## Transcriptional regulator ERG (ERG), Homo sapiens [P11308]

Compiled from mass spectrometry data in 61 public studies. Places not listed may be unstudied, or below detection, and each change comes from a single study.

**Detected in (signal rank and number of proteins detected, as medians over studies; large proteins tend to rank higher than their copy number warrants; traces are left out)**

SEM cells	rank 880 of 8100 (1 study)
internal thoracic artery endothelial cells	rank 690 of 3000 (1 study)
RS4;11 cells	rank 1100 of 5800 (1 study)
SET-2 cells	rank 1300 of 5900 (1 study)
mobilized peripheral blood CD34+ cells	rank 1600 of 8300 (1 study)
dermal lymphatic endothelial cells	rank 1200 of 4600 (1 study)
NALM-6 cells	rank 1700 of 8100 (1 study)
UT-7 cells	rank 1400 of 5900 (1 study)
endothelial cells	rank 1300 of 4300 (1 study)
KG-1 cells	rank 1600 of 6000 (1 study)
coronary artery endothelial cells	rank 1300 of 3900 (4 studies, 840 to 2000)
T-ALL cells	rank 2000 of 7500 (1 study)
PEER cells	rank 1300 of 3400 (1 study)
brain microvascular endothelial cells	rank 1900 of 6500 (2 studies, 1600 to 2100)
KG-1a cells	rank 1800 of 6000 (1 study)
LOUCY cells	rank 1400 of 3600 (1 study)
brain endothelial cells	rank 2200 of 8500 (1 study)
ME-1 cells	rank 1800 of 5800 (1 study)
EA.hy926 cells	rank 2200 of 7900 (2 studies, 1900 to 2400)
umbilical vein endothelial cells	rank 1900 of 5900 (3 studies, 1400 to 2500)
kidney endothelial cells	rank 2300 of 8500 (1 study)
lung endothelial cells	rank 2400 of 8500 (1 study)
CD34+ hematopoietic stem/progenitor cells	rank 2200 of 7000 (1 study)
HUVEC	rank 2100 of 6000 (5 studies, 1400 to 3000)
endothelial colony forming cells	rank 2500 of 8300 (1 study)
aortic endothelial cells	rank 2200 of 6100 (2 studies, 2100 to 2200)
CD34+ bone marrow cells	rank 1800 of 4100 (1 study)
cardiac endothelial cells	rank 2600 of 8400 (1 study)
blood outgrowth endothelial cells	rank 2600 of 8300 (1 study)
leukemic stem/progenitor cells	rank 2500 of 7800 (1 study)
ECRF24 cells	rank 1700 of 3300 (1 study)
CCRF-CEM cells	rank 1700 of 3600 (1 study)
liver endothelial cells	rank 2700 of 8400 (1 study)
spleen	rank 1700 of 3200 (1 study)
VCaP cells	rank 2500 of 6300 (2 studies, 2000 to 2900)
liver sinusoidal endothelial cells	rank 2600 of 6800 (1 study)
MEG-01 cells	rank 2800 of 7300 (2 studies, 2600 to 3000)
MOLT-4 cells	rank 2500 of 5600 (2 studies, 1300 to 3600)
AML cells	rank 2400 of 5400 (2 studies, 2200 to 2700)
dermal microvascular endothelial cells	rank 2700 of 6500 (1 study)
peripheral blood leukocytes	rank 2200 of 4100 (1 study)
AML blasts	rank 2500 of 5000 (1 study)
acute myeloid leukemia cells	rank 2300 of 4300 (1 study)
lung microvascular endothelial cells	rank 2500 of 4600 (1 study)
peripheral blood AML blasts	rank 2800 of 5500 (1 study)
prostate tumor orthograft (Homo sapiens with Mus musculus)	rank 2100 of 3100 (1 study)
low-density neutrophils	rank 2200 of 3200 (1 study)
Mono-Mac-6 cells	rank 3000 of 6000 (1 study)
peripheral blood leukemia cells	rank 3000 of 5600 (3 studies, 2800 to 3200)
iPSC-derived endothelial cells	rank 3400 of 6700 (1 study)
Kasumi-1 cells	rank 2800 of 4500 (3 studies, 1700 to 2900)
articular chondrocytes	rank 3600 of 7200 (1 study)
vertebra bone marrow	rank 3400 of 5400 (1 study)
OCI-AML5 cells	rank 3800 of 5900 (1 study)
KBM-7 cells	rank 4600 of 7500 (1 study)
Ewing sarcoma cells	rank 4800 of 7300 (1 study)
K562 cells	rank 5100 of 8100 (1 study)

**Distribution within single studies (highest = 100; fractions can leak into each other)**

haematopoietic and lymphoid cancer cell lines 100, bone cancer cell lines 30, soft tissue cancer cell lines 17, pleura cancer cell lines 15, down to prostate cancer cell lines 10
liver sinusoidal endothelial cells 100, Kupffer cells 4
RS4;11 cells 100, SET-2 cells 83, UT-7 cells 68, KG-1 cells 57, down to OCI-AML3 cells 2
REH cells 100, RPMI-8402 cells 74, MHH-CALL-2 cells 72, NALL-1 cells 71, down to A3 cells 20

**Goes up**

human iPSC-derived endothelial cells vs human induced pluripotent stem cells; iPSC-derived endothelial cells (day 21) vs undifferentiated iPSCs: quantified only in iEC (n=3)
human VCaP prostate cancer cells after 2 days in hormone-deprived medium; 1 nM R1881 for 14 h vs DMSO: 1.7× (n=3)
human VCaP prostate cancer cells after 2 days in hormone-deprived medium; 1 nM R1881 for 28 h vs DMSO: 3.1× (n=3)

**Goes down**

adrenal gland tissue from children; adrenocortical tumour vs normal adrenal tissue: 2× (n=32)
chromatin fraction of human BLaER1 cells; 24 h after induction vs uninduced, both DMSO vehicle: 2.4× (n=3)
CD34-positive hematopoietic stem cells from mobilized peripheral blood of healthy donors, expanded in vitro; 14 days on 2D polystyrene vs day 0: 4.7× (n=4)
CD34-positive hematopoietic stem cells from mobilized peripheral blood of healthy donors, expanded in vitro; 14 days on 3D PDMS scaffolds vs day 0: 5.2× (n=4)
human MEG-01 megakaryoblastic cells; wild-type FLI1 overexpression vs empty vector: 1.6× (n=4)

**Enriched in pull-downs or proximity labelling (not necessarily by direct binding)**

anti-ERG (clone 5F12) immunoprecipitates from human VCaP prostate cancer cells; anti-ERG 5F12 pull-down vs isotype control pull-down: 44× (n=2)
anti-ERG (clone 9FY) immunoprecipitates from human VCaP prostate cancer cells; anti-ERG 9FY pull-down vs isotype control pull-down: 73× (n=3)
RIME chromatin pull-downs from human VCaP cells; SUMO2/3 pull-down vs IgG control pull-down, vehicle-treated: 22× (n=3)
RIME chromatin pull-downs from human VCaP cells; AR pull-down vs normal rabbit serum control pull-down, both with DHT for 2 h: quantified only in AR DMSO DHT (n=3)

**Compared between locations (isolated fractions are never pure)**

Homo sapiens; immortalized HCMEC/D3 cells vs primary HBMVEC: 3.3× lower (n=3)
Homo sapiens; HUVECs vs iPSCs: quantified only in HUVEC (n=3)